== ITGB5 (Integrin beta-5), Bos taurus ==

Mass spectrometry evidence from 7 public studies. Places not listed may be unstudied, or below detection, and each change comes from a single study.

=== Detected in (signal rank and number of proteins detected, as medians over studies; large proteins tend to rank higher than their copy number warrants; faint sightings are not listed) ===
  corpus luteum [rank 630 of 1700 (1 study)]
  testis [rank 1500 of 4400 (1 study)]
  cumulus cells [rank 1100 of 2100 (1 study)]
  8-12 cell embryo [rank 1100 of 1600 (1 study)]
  kidney [rank 2500 of 5200 (1 study)]

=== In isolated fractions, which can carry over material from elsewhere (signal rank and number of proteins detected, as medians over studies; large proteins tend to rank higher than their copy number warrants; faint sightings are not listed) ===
  rod outer segments, membranes [rank 820 of 2900 (1 study)]

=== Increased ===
  conventional differentiation medium vs undifferentiated myoblasts in myoblast medium [primary bovine myoblast lines derived from skeletal muscle and expanded in culture]: 2.1-fold (n=2)